Chlorocebus sabaeus TRAFD1 TRAF-type zinc finger domain containing 1

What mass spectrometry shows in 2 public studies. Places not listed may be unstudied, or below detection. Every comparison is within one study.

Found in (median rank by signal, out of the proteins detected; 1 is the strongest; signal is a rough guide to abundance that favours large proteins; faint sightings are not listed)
* Vero E6 cells (Chlorocebus sabaeus with Severe acute respiratory syndrome coronavirus 2)  no. 3900 of 6100 (1 study)
* Vero E6 cells  no. 3900 of 6100 (1 study)
* COS-7 cells  no. 4500 of 7900 (1 study)